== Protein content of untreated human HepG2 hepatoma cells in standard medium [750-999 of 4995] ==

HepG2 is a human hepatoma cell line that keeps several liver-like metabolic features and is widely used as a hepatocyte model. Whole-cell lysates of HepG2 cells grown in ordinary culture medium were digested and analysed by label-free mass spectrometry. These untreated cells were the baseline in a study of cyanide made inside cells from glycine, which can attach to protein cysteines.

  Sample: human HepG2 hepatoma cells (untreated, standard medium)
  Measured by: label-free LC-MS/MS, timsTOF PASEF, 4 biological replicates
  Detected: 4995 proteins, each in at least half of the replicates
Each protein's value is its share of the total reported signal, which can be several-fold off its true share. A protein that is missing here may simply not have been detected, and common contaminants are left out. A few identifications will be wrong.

{"Gene": "ARPC1B", "Protein": "Actin-related protein 2/3 complex subunit 1B", "Abundance (ppm)": 280}
{"Gene": "DBN1", "Protein": "Drebrin", "Abundance (ppm)": 280}
{"Gene": "PPID", "Protein": "Peptidyl-prolyl cis-trans isomerase D", "Abundance (ppm)": 280}
{"Gene": "SAR1A", "Protein": "Small COPII coat GTPase SAR1A", "Abundance (ppm)": 280}
{"Gene": "SRSF11", "Protein": "Serine/arginine-rich splicing factor 11", "Abundance (ppm)": 280}
{"Gene": "EIF4A3", "Protein": "Eukaryotic initiation factor 4A-III", "Abundance (ppm)": 280}
{"Gene": "FBXO2", "Protein": "F-box only protein 2", "Abundance (ppm)": 280}
{"Gene": "APOE", "Protein": "Apolipoprotein E", "Abundance (ppm)": 280}
{"Gene": "ZC3HAV1", "Protein": "Zinc finger CCCH-type antiviral protein 1", "Abundance (ppm)": 280}
{"Gene": "COPZ1", "Protein": "Coatomer subunit zeta-1", "Abundance (ppm)": 280}
{"Gene": "APEX1", "Protein": "DNA repair nuclease/redox regulator APEX1", "Abundance (ppm)": 280}
{"Gene": "SFN", "Protein": "14-3-3 protein sigma", "Abundance (ppm)": 280}
{"Gene": "SEPTIN2", "Protein": "Septin-2", "Abundance (ppm)": 270}
{"Gene": "EIF5", "Protein": "Eukaryotic translation initiation factor 5", "Abundance (ppm)": 270}
{"Gene": "SNX5", "Protein": "Sorting nexin-5", "Abundance (ppm)": 270}
{"Gene": "CTTN", "Protein": "Src substrate cortactin", "Abundance (ppm)": 270}
{"Gene": "PAPSS1", "Protein": "Bifunctional 3'-phosphoadenosine 5'-phosphosulfate synthase 1", "Abundance (ppm)": 270}
{"Gene": "SEC23A", "Protein": "Protein transport protein Sec23A", "Abundance (ppm)": 270}
{"Gene": "IGF1R", "Protein": "Insulin-like growth factor 1 receptor", "Abundance (ppm)": 270}
{"Gene": "HK2", "Protein": "Hexokinase-2", "Abundance (ppm)": 270}
{"Gene": "CBR1", "Protein": "Carbonyl reductase [NADPH] 1", "Abundance (ppm)": 270}
{"Gene": "ITGA2", "Protein": "Integrin alpha-2", "Abundance (ppm)": 270}
{"Gene": "ECI1", "Protein": "Enoyl-CoA delta isomerase 1, mitochondrial", "Abundance (ppm)": 270}
{"Gene": "LSM2", "Protein": "U6 snRNA-associated Sm-like protein LSm2", "Abundance (ppm)": 270}
{"Gene": "PSMB3", "Protein": "Proteasome subunit beta type-3", "Abundance (ppm)": 270}
{"Gene": "CSNK2B", "Protein": "Casein kinase II subunit beta", "Abundance (ppm)": 270}
{"Gene": "METTL9", "Protein": "Protein-L-histidine N-pros-methyltransferase", "Abundance (ppm)": 270}
{"Gene": "PRKCA", "Protein": "Protein kinase C alpha type", "Abundance (ppm)": 270}
{"Gene": "UBE2K", "Protein": "Ubiquitin-conjugating enzyme E2 K", "Abundance (ppm)": 270}
{"Gene": "DDX6", "Protein": "Probable ATP-dependent RNA helicase DDX6", "Abundance (ppm)": 270}
{"Gene": "UQCRB", "Protein": "Cytochrome b-c1 complex subunit 7", "Abundance (ppm)": 270}
{"Gene": "TMED9", "Protein": "Transmembrane emp24 domain-containing protein 9", "Abundance (ppm)": 270}
{"Gene": "TRMT112", "Protein": "Multifunctional methyltransferase subunit TRM112-like protein", "Abundance (ppm)": 270}
{"Gene": "ZCCHC8", "Protein": "Zinc finger CCHC domain-containing protein 8", "Abundance (ppm)": 270}
{"Gene": "ACTR2", "Protein": "Actin-related protein 2", "Abundance (ppm)": 270}
{"Gene": "ALDH9A1", "Protein": "4-trimethylaminobutyraldehyde dehydrogenase", "Abundance (ppm)": 270}
{"Gene": "DLST", "Protein": "Dihydrolipoyllysine-residue succinyltransferase component of 2-oxoglutarate dehydrogenase complex, mitochondrial", "Abundance (ppm)": 270}
{"Gene": "ACOX1", "Protein": "Peroxisomal acyl-coenzyme A oxidase 1", "Abundance (ppm)": 270}
{"Gene": "DCTN2", "Protein": "Dynactin subunit 2", "Abundance (ppm)": 270}
{"Gene": "MTCH2", "Protein": "Mitochondrial carrier homolog 2", "Abundance (ppm)": 270}
{"Gene": "WDR12", "Protein": "Ribosome biogenesis protein WDR12", "Abundance (ppm)": 260}
{"Gene": "SUGT1", "Protein": "Protein SGT1 homolog", "Abundance (ppm)": 260}
{"Gene": "HINT2", "Protein": "Adenosine 5'-monophosphoramidase HINT2", "Abundance (ppm)": 260}
{"Gene": "LONP1", "Protein": "Lon protease homolog, mitochondrial", "Abundance (ppm)": 260}
{"Gene": "NUP155", "Protein": "Nuclear pore complex protein Nup155", "Abundance (ppm)": 260}
{"Gene": "ANXA11", "Protein": "Annexin A11", "Abundance (ppm)": 260}
{"Gene": "GSPT2", "Protein": "Eukaryotic peptide chain release factor GTP-binding subunit ERF3B", "Abundance (ppm)": 260}
{"Gene": "PSMD13", "Protein": "26S proteasome non-ATPase regulatory subunit 13", "Abundance (ppm)": 260}
{"Gene": "SPATS2L", "Protein": "SPATS2-like protein", "Abundance (ppm)": 260}
{"Gene": "TOMM34", "Protein": "Mitochondrial import receptor subunit TOM34", "Abundance (ppm)": 260}
{"Gene": "PARP4", "Protein": "Protein mono-ADP-ribosyltransferase PARP4", "Abundance (ppm)": 260}
{"Gene": "NDRG3", "Protein": "Protein NDRG3", "Abundance (ppm)": 260}
{"Gene": "AIFM1", "Protein": "Apoptosis-inducing factor 1, mitochondrial", "Abundance (ppm)": 260}
{"Gene": "ARPC3", "Protein": "Actin-related protein 2/3 complex subunit 3", "Abundance (ppm)": 260}
{"Gene": "DKC1", "Protein": "H/ACA ribonucleoprotein complex subunit DKC1", "Abundance (ppm)": 260}
{"Gene": "RUVBL2", "Protein": "RuvB-like 2", "Abundance (ppm)": 260}
{"Gene": "TBCB", "Protein": "Tubulin-folding cofactor B", "Abundance (ppm)": 260}
{"Gene": "MYDGF", "Protein": "Myeloid-derived growth factor", "Abundance (ppm)": 260}
{"Gene": "CPLX2", "Protein": "Complexin-2", "Abundance (ppm)": 260}
{"Gene": "UBA6", "Protein": "Ubiquitin-like modifier-activating enzyme 6", "Abundance (ppm)": 260}
{"Gene": "ATP6V1B2", "Protein": "V-type proton ATPase subunit B, brain isoform", "Abundance (ppm)": 260}
{"Gene": "BAX", "Protein": "Apoptosis regulator BAX", "Abundance (ppm)": 260}
{"Gene": "SF3B1", "Protein": "Splicing factor 3B subunit 1", "Abundance (ppm)": 260}
{"Gene": "PSPC1", "Protein": "Paraspeckle component 1", "Abundance (ppm)": 260}
{"Gene": "RPL36", "Protein": "Large ribosomal subunit protein eL36", "Abundance (ppm)": 260}
{"Gene": "JPT2", "Protein": "Jupiter microtubule associated homolog 2", "Abundance (ppm)": 260}
{"Gene": "TST", "Protein": "Thiosulfate sulfurtransferase", "Abundance (ppm)": 260}
{"Gene": "DDX3X", "Protein": "ATP-dependent RNA helicase DDX3X", "Abundance (ppm)": 250}
{"Gene": "EIF5B", "Protein": "Eukaryotic translation initiation factor 5B", "Abundance (ppm)": 250}
{"Gene": "PFDN2", "Protein": "Prefoldin subunit 2", "Abundance (ppm)": 250}
{"Gene": "GMPS", "Protein": "GMP synthase [glutamine-hydrolyzing]", "Abundance (ppm)": 250}
{"Gene": "AIMP2", "Protein": "Aminoacyl tRNA synthase complex-interacting multifunctional protein 2", "Abundance (ppm)": 250}
{"Gene": "CALD1", "Protein": "Caldesmon", "Abundance (ppm)": 250}
{"Gene": "DCXR", "Protein": "L-xylulose reductase", "Abundance (ppm)": 250}
{"Gene": "SUCLG2", "Protein": "Succinate--CoA ligase [GDP-forming] subunit beta, mitochondrial", "Abundance (ppm)": 250}
{"Gene": "CHORDC1", "Protein": "Cysteine and histidine-rich domain-containing protein 1", "Abundance (ppm)": 250}
{"Gene": "SNRNP200", "Protein": "U5 small nuclear ribonucleoprotein 200 kDa helicase", "Abundance (ppm)": 250}
{"Gene": "NT5DC1", "Protein": "5'-nucleotidase domain-containing protein 1", "Abundance (ppm)": 250}
{"Gene": "ADRM1", "Protein": "Proteasomal ubiquitin receptor ADRM1", "Abundance (ppm)": 250}
{"Gene": "ATP1B3", "Protein": "Sodium/potassium-transporting ATPase subunit beta-3", "Abundance (ppm)": 250}
{"Gene": "PAK2", "Protein": "Serine/threonine-protein kinase PAK 2", "Abundance (ppm)": 250}
{"Gene": "COPS4", "Protein": "COP9 signalosome complex subunit 4", "Abundance (ppm)": 250}
{"Gene": "PRKAR1A", "Protein": "cAMP-dependent protein kinase type I-alpha regulatory subunit", "Abundance (ppm)": 250}
{"Gene": "SNRPA1", "Protein": "U2 small nuclear ribonucleoprotein A'", "Abundance (ppm)": 250}
{"Gene": "ACIN1", "Protein": "Apoptotic chromatin condensation inducer in the nucleus", "Abundance (ppm)": 250}
{"Gene": "MCCC2", "Protein": "Methylcrotonoyl-CoA carboxylase beta chain, mitochondrial", "Abundance (ppm)": 250}
{"Gene": "NDUFV2", "Protein": "NADH dehydrogenase [ubiquinone] flavoprotein 2, mitochondrial", "Abundance (ppm)": 250}
{"Gene": "LSM12", "Protein": "Protein LSM12", "Abundance (ppm)": 250}
{"Gene": "TWF2", "Protein": "Twinfilin-2", "Abundance (ppm)": 250}
{"Gene": "ABAT", "Protein": "4-aminobutyrate aminotransferase, mitochondrial", "Abundance (ppm)": 250}
{"Gene": "IGF2BP3", "Protein": "Insulin-like growth factor 2 mRNA-binding protein 3", "Abundance (ppm)": 250}
{"Gene": "GRB2", "Protein": "Growth factor receptor-bound protein 2", "Abundance (ppm)": 250}
{"Gene": "PSMB7", "Protein": "Proteasome subunit beta type-7", "Abundance (ppm)": 240}
{"Gene": "PFKL", "Protein": "ATP-dependent 6-phosphofructokinase, liver type", "Abundance (ppm)": 240}
{"Gene": "WDR77", "Protein": "Methylosome protein WDR77", "Abundance (ppm)": 240}
{"Gene": "RPL26L1", "Protein": "Ribosomal protein uL24-like", "Abundance (ppm)": 240}
{"Gene": "PIR", "Protein": "Pirin", "Abundance (ppm)": 240}
{"Gene": "PSMD14", "Protein": "26S proteasome non-ATPase regulatory subunit 14", "Abundance (ppm)": 240}
{"Gene": "TRIP11", "Protein": "Thyroid receptor-interacting protein 11", "Abundance (ppm)": 240}
{"Gene": "HIGD1A", "Protein": "HIG1 domain family member 1A, mitochondrial", "Abundance (ppm)": 240}
{"Gene": "LENG8", "Protein": "Leukocyte receptor cluster member 8", "Abundance (ppm)": 240}
{"Gene": "SQSTM1", "Protein": "Sequestosome-1", "Abundance (ppm)": 240}
{"Gene": "CHMP4A", "Protein": "Charged multivesicular body protein 4a", "Abundance (ppm)": 240}
{"Gene": "PGRMC2", "Protein": "Membrane-associated progesterone receptor component 2", "Abundance (ppm)": 240}
{"Gene": "YWHAH", "Protein": "14-3-3 protein eta", "Abundance (ppm)": 240}
{"Gene": "DBNL", "Protein": "Drebrin-like protein", "Abundance (ppm)": 240}
{"Gene": "RPA3", "Protein": "Replication protein A 14 kDa subunit", "Abundance (ppm)": 240}
{"Gene": "EPPK1", "Protein": "Epiplakin", "Abundance (ppm)": 240}
{"Gene": "CSDE1", "Protein": "Cold shock domain-containing protein E1", "Abundance (ppm)": 240}
{"Gene": "RNPS1", "Protein": "RNA-binding protein with serine-rich domain 1", "Abundance (ppm)": 240}
{"Gene": "LYPLA2", "Protein": "Acyl-protein thioesterase 2", "Abundance (ppm)": 240}
{"Gene": "P4HA1", "Protein": "Prolyl 4-hydroxylase subunit alpha-1", "Abundance (ppm)": 240}
{"Gene": "NUCB2", "Protein": "Nucleobindin-2", "Abundance (ppm)": 240}
{"Gene": "QDPR", "Protein": "Dihydropteridine reductase", "Abundance (ppm)": 240}
{"Gene": "HSPA4L", "Protein": "Heat shock 70 kDa protein 4L", "Abundance (ppm)": 240}
{"Gene": "MDP1", "Protein": "Magnesium-dependent phosphatase 1", "Abundance (ppm)": 240}
{"Gene": "EDF1", "Protein": "Endothelial differentiation-related factor 1", "Abundance (ppm)": 240}
{"Gene": "ARHGAP18", "Protein": "Rho GTPase-activating protein 18", "Abundance (ppm)": 240}
{"Gene": "UGGT1", "Protein": "UDP-glucose:glycoprotein glucosyltransferase 1", "Abundance (ppm)": 240}
{"Gene": "RTRAF", "Protein": "RNA transcription, translation and transport factor protein", "Abundance (ppm)": 240}
{"Gene": "LRPAP1", "Protein": "Alpha-2-macroglobulin receptor-associated protein", "Abundance (ppm)": 240}
{"Gene": "RPRD1B", "Protein": "Regulation of nuclear pre-mRNA domain-containing protein 1B", "Abundance (ppm)": 240}
{"Gene": "CAST", "Protein": "Calpastatin", "Abundance (ppm)": 240}
{"Gene": "GLDC", "Protein": "Glycine dehydrogenase (decarboxylating), mitochondrial", "Abundance (ppm)": 230}
{"Gene": "SNX1", "Protein": "Sorting nexin-1", "Abundance (ppm)": 230}
{"Gene": "MCM4", "Protein": "DNA replication licensing factor MCM4", "Abundance (ppm)": 230}
{"Gene": "SMS", "Protein": "Spermine synthase", "Abundance (ppm)": 230}
{"Gene": "LGALS3", "Protein": "Galectin-3", "Abundance (ppm)": 230}
{"Gene": "UCHL3", "Protein": "Ubiquitin carboxyl-terminal hydrolase isozyme L3", "Abundance (ppm)": 230}
{"Gene": "PFAS", "Protein": "Phosphoribosylformylglycinamidine synthase", "Abundance (ppm)": 230}
{"Gene": "STAU1", "Protein": "Double-stranded RNA-binding protein Staufen homolog 1", "Abundance (ppm)": 230}
{"Gene": "VASP", "Protein": "Vasodilator-stimulated phosphoprotein", "Abundance (ppm)": 230}
{"Gene": "ASPH", "Protein": "Aspartyl/asparaginyl beta-hydroxylase", "Abundance (ppm)": 230}
{"Gene": "ECI2", "Protein": "Enoyl-CoA delta isomerase 2", "Abundance (ppm)": 230}
{"Gene": "PDHA1", "Protein": "Pyruvate dehydrogenase E1 component subunit alpha, somatic form, mitochondrial", "Abundance (ppm)": 230}
{"Gene": "FAH", "Protein": "Fumarylacetoacetase", "Abundance (ppm)": 230}
{"Gene": "DNPEP", "Protein": "Aspartyl aminopeptidase", "Abundance (ppm)": 230}
{"Gene": "PAH", "Protein": "Phenylalanine-4-hydroxylase", "Abundance (ppm)": 230}
{"Gene": "MGME1", "Protein": "Mitochondrial genome maintenance exonuclease 1", "Abundance (ppm)": 230}
{"Gene": "EIF4A2", "Protein": "Eukaryotic initiation factor 4A-II", "Abundance (ppm)": 230}
{"Gene": "CCDC47", "Protein": "PAT complex subunit CCDC47", "Abundance (ppm)": 230}
{"Gene": "ARCN1", "Protein": "Coatomer subunit delta", "Abundance (ppm)": 230}
{"Gene": "PDCD6IP", "Protein": "Programmed cell death 6-interacting protein", "Abundance (ppm)": 230}
{"Gene": "KIF5B", "Protein": "Kinesin-1 heavy chain", "Abundance (ppm)": 230}
{"Gene": "NAMPT", "Protein": "Nicotinamide phosphoribosyltransferase", "Abundance (ppm)": 230}
{"Gene": "TTLL12", "Protein": "Tubulin--tyrosine ligase-like protein 12", "Abundance (ppm)": 230}
{"Gene": "ETF1", "Protein": "Eukaryotic peptide chain release factor subunit 1", "Abundance (ppm)": 230}
{"Gene": "SRRM2", "Protein": "Serine/arginine repetitive matrix protein 2", "Abundance (ppm)": 230}
{"Gene": "FEN1", "Protein": "Flap endonuclease 1", "Abundance (ppm)": 230}
{"Gene": "CARHSP1", "Protein": "Calcium-regulated heat-stable protein 1", "Abundance (ppm)": 230}
{"Gene": "SRRT", "Protein": "Serrate RNA effector molecule homolog", "Abundance (ppm)": 230}
{"Gene": "HAT1", "Protein": "Histone acetyltransferase type B catalytic subunit", "Abundance (ppm)": 230}
{"Gene": "HGD", "Protein": "Homogentisate 1,2-dioxygenase", "Abundance (ppm)": 230}
{"Gene": "VAPB", "Protein": "Vesicle-associated membrane protein-associated protein B/C", "Abundance (ppm)": 230}
{"Gene": "LGALS3BP", "Protein": "Galectin-3-binding protein", "Abundance (ppm)": 220}
{"Gene": "ACAA1", "Protein": "3-ketoacyl-CoA thiolase, peroxisomal", "Abundance (ppm)": 220}
{"Gene": "ATP5F1C", "Protein": "ATP synthase F(1) complex subunit gamma, mitochondrial", "Abundance (ppm)": 220}
{"Gene": "CZIB", "Protein": "CXXC motif containing zinc binding protein", "Abundance (ppm)": 220}
{"Gene": "RAB2A", "Protein": "Ras-related protein Rab-2A", "Abundance (ppm)": 220}
{"Gene": "SLC39A14", "Protein": "Metal cation symporter ZIP14", "Abundance (ppm)": 220}
{"Gene": "PREP", "Protein": "Prolyl endopeptidase", "Abundance (ppm)": 220}
{"Gene": "TMED7", "Protein": "Transmembrane emp24 domain-containing protein 7", "Abundance (ppm)": 220}
{"Gene": "BLVRA", "Protein": "Biliverdin reductase A", "Abundance (ppm)": 220}
{"Gene": "FKBP10", "Protein": "Peptidyl-prolyl cis-trans isomerase FKBP10", "Abundance (ppm)": 220}
{"Gene": "MCM6", "Protein": "DNA replication licensing factor MCM6", "Abundance (ppm)": 220}
{"Gene": "RPL39", "Protein": "Large ribosomal subunit protein eL39", "Abundance (ppm)": 220}
{"Gene": "SDC1", "Protein": "Syndecan-1", "Abundance (ppm)": 220}
{"Gene": "AP1M1", "Protein": "AP-1 complex subunit mu-1", "Abundance (ppm)": 220}
{"Gene": "SF3B5", "Protein": "Splicing factor 3B subunit 5", "Abundance (ppm)": 220}
{"Gene": "PHB2", "Protein": "Prohibitin-2", "Abundance (ppm)": 220}
{"Gene": "RAB10", "Protein": "Ras-related protein Rab-10", "Abundance (ppm)": 220}
{"Gene": "ANXA7", "Protein": "Annexin A7", "Abundance (ppm)": 220}
{"Gene": "LSM5", "Protein": "U6 snRNA-associated Sm-like protein LSm5", "Abundance (ppm)": 220}
{"Gene": "BCR", "Protein": "Breakpoint cluster region protein", "Abundance (ppm)": 220}
{"Gene": "RANBP3", "Protein": "Ran-binding protein 3", "Abundance (ppm)": 220}
{"Gene": "DNAJC8", "Protein": "DnaJ homolog subfamily C member 8", "Abundance (ppm)": 220}
{"Gene": "GNB1", "Protein": "Guanine nucleotide-binding protein G(I)/G(S)/G(T) subunit beta-1", "Abundance (ppm)": 220}
{"Gene": "MAT1A", "Protein": "S-adenosylmethionine synthase isoform type-1", "Abundance (ppm)": 210}
{"Gene": "PSMD3", "Protein": "26S proteasome non-ATPase regulatory subunit 3", "Abundance (ppm)": 210}
{"Gene": "ZFR", "Protein": "Zinc finger RNA-binding protein", "Abundance (ppm)": 210}
{"Gene": "EIF3K", "Protein": "Eukaryotic translation initiation factor 3 subunit K", "Abundance (ppm)": 210}
{"Gene": "GALM", "Protein": "Galactose mutarotase", "Abundance (ppm)": 210}
{"Gene": "NDUFS3", "Protein": "NADH dehydrogenase [ubiquinone] iron-sulfur protein 3, mitochondrial", "Abundance (ppm)": 210}
{"Gene": "NEU1", "Protein": "Sialidase-1", "Abundance (ppm)": 210}
{"Gene": "RNPEP", "Protein": "Aminopeptidase B", "Abundance (ppm)": 210}
{"Gene": "QKI", "Protein": "KH domain-containing RNA-binding protein QKI", "Abundance (ppm)": 210}
{"Gene": "SAFB", "Protein": "Scaffold attachment factor B1", "Abundance (ppm)": 210}
{"Gene": "RBM14", "Protein": "RNA-binding protein 14", "Abundance (ppm)": 210}
{"Gene": "SERPINB1", "Protein": "Leukocyte elastase inhibitor", "Abundance (ppm)": 210}
{"Gene": "VPS35", "Protein": "Vacuolar protein sorting-associated protein 35", "Abundance (ppm)": 210}
{"Gene": "CHMP5", "Protein": "Charged multivesicular body protein 5", "Abundance (ppm)": 210}
{"Gene": "NAGPA", "Protein": "N-acetylglucosamine-1-phosphodiester alpha-N-acetylglucosaminidase", "Abundance (ppm)": 210}
{"Gene": "SSR1", "Protein": "Translocon-associated protein subunit alpha", "Abundance (ppm)": 210}
{"Gene": "HCFC1", "Protein": "Host cell factor 1", "Abundance (ppm)": 210}
{"Gene": "CDK1", "Protein": "Cyclin-dependent kinase 1", "Abundance (ppm)": 210}
{"Gene": "SNRPB2", "Protein": "U2 small nuclear ribonucleoprotein B''", "Abundance (ppm)": 210}
{"Gene": "ARPC2", "Protein": "Actin-related protein 2/3 complex subunit 2", "Abundance (ppm)": 210}
{"Gene": "SMC3", "Protein": "Structural maintenance of chromosomes protein 3", "Abundance (ppm)": 210}
{"Gene": "FTCD", "Protein": "Formimidoyltransferase-cyclodeaminase", "Abundance (ppm)": 210}
{"Gene": "TOMM6", "Protein": "Mitochondrial import receptor subunit TOM6 homolog", "Abundance (ppm)": 210}
{"Gene": "EFTUD2", "Protein": "116 kDa U5 small nuclear ribonucleoprotein component", "Abundance (ppm)": 210}
{"Gene": "VPS29", "Protein": "Vacuolar protein sorting-associated protein 29", "Abundance (ppm)": 210}
{"Gene": "HEBP1", "Protein": "Heme-binding protein 1", "Abundance (ppm)": 210}
{"Gene": "IQGAP1", "Protein": "Ras GTPase-activating-like protein IQGAP1", "Abundance (ppm)": 210}
{"Gene": "CTSA", "Protein": "Lysosomal protective protein", "Abundance (ppm)": 200}
{"Gene": "CTDSPL", "Protein": "CTD small phosphatase-like protein", "Abundance (ppm)": 200}
{"Gene": "ABCF1", "Protein": "ATP-binding cassette sub-family F member 1", "Abundance (ppm)": 200}
{"Gene": "SRPRB", "Protein": "Signal recognition particle receptor subunit beta", "Abundance (ppm)": 200}
{"Gene": "MOGS", "Protein": "Mannosyl-oligosaccharide glucosidase", "Abundance (ppm)": 200}
{"Gene": "MVD", "Protein": "Diphosphomevalonate decarboxylase", "Abundance (ppm)": 200}
{"Gene": "TAGLN", "Protein": "Transgelin", "Abundance (ppm)": 200}
{"Gene": "APEH", "Protein": "Acylamino-acid-releasing enzyme", "Abundance (ppm)": 200}
{"Gene": "UBE2I", "Protein": "SUMO-conjugating enzyme UBC9", "Abundance (ppm)": 200}
{"Gene": "ADK", "Protein": "Adenosine kinase", "Abundance (ppm)": 200}
{"Gene": "NOP58", "Protein": "Nucleolar protein 58", "Abundance (ppm)": 200}
{"Gene": "ACOT7", "Protein": "Cytosolic acyl coenzyme A thioester hydrolase", "Abundance (ppm)": 200}
{"Gene": "IPO9", "Protein": "Importin-9", "Abundance (ppm)": 200}
{"Gene": "SH3GL1", "Protein": "Endophilin-A2", "Abundance (ppm)": 200}
{"Gene": "AKR7A2", "Protein": "Aflatoxin B1 aldehyde reductase member 2", "Abundance (ppm)": 200}
{"Gene": "SNTB1", "Protein": "Beta-1-syntrophin", "Abundance (ppm)": 200}
{"Gene": "CDC27", "Protein": "Cell division cycle protein 27 homolog", "Abundance (ppm)": 200}
{"Gene": "ABCE1", "Protein": "ATP-binding cassette sub-family E member 1", "Abundance (ppm)": 200}
{"Gene": "PGRMC1", "Protein": "Membrane-associated progesterone receptor component 1", "Abundance (ppm)": 200}
{"Gene": "EIF3G", "Protein": "Eukaryotic translation initiation factor 3 subunit G", "Abundance (ppm)": 200}
{"Gene": "RRM2", "Protein": "Ribonucleoside-diphosphate reductase subunit M2", "Abundance (ppm)": 200}
{"Gene": "NDUFB9", "Protein": "NADH dehydrogenase [ubiquinone] 1 beta subcomplex subunit 9", "Abundance (ppm)": 200}
{"Gene": "AHNAK", "Protein": "Neuroblast differentiation-associated protein AHNAK", "Abundance (ppm)": 200}
{"Gene": "VSNL1", "Protein": "Visinin-like protein 1", "Abundance (ppm)": 200}
{"Gene": "SMAP", "Protein": "Small acidic protein", "Abundance (ppm)": 200}
{"Gene": "PNPO", "Protein": "Pyridoxine-5'-phosphate oxidase", "Abundance (ppm)": 200}
{"Gene": "FAM162A", "Protein": "Protein FAM162A", "Abundance (ppm)": 200}
{"Gene": "SARS1", "Protein": "Serine--tRNA ligase, cytoplasmic", "Abundance (ppm)": 200}
{"Gene": "SF3B4", "Protein": "Splicing factor 3B subunit 4", "Abundance (ppm)": 200}
{"Gene": "CTNND1", "Protein": "Catenin delta-1", "Abundance (ppm)": 200}
{"Gene": "LAD1", "Protein": "Ladinin-1", "Abundance (ppm)": 200}
{"Gene": "DDX42", "Protein": "ATP-dependent RNA helicase DDX42", "Abundance (ppm)": 200}
{"Gene": "EXOSC7", "Protein": "Exosome complex component RRP42", "Abundance (ppm)": 200}
{"Gene": "GALK1", "Protein": "Galactokinase", "Abundance (ppm)": 200}
{"Gene": "RBMX", "Protein": "RNA-binding motif protein, X chromosome", "Abundance (ppm)": 200}
{"Gene": "ATP5ME", "Protein": "ATP synthase F(0) complex subunit e, mitochondrial", "Abundance (ppm)": 200}
{"Gene": "YBX1", "Protein": "Y-box-binding protein 1", "Abundance (ppm)": 200}
{"Gene": "LRRC47", "Protein": "Leucine-rich repeat-containing protein 47", "Abundance (ppm)": 200}
{"Gene": "KPNA3", "Protein": "Importin subunit alpha-4", "Abundance (ppm)": 200}
{"Gene": "PUS7", "Protein": "Pseudouridylate synthase 7 homolog", "Abundance (ppm)": 200}
{"Gene": "CHCHD2", "Protein": "Coiled-coil-helix-coiled-coil-helix domain-containing protein 2", "Abundance (ppm)": 200}
{"Gene": "LARP1", "Protein": "La-related protein 1", "Abundance (ppm)": 200}
{"Gene": "SEC22B", "Protein": "Vesicle-trafficking protein SEC22b", "Abundance (ppm)": 190}
{"Gene": "CAPN1", "Protein": "Calpain-1 catalytic subunit", "Abundance (ppm)": 190}
{"Gene": "ALDH3A2", "Protein": "Aldehyde dehydrogenase family 3 member A2", "Abundance (ppm)": 190}
{"Gene": "PTRHD1", "Protein": "Putative peptidyl-tRNA hydrolase PTRHD1", "Abundance (ppm)": 190}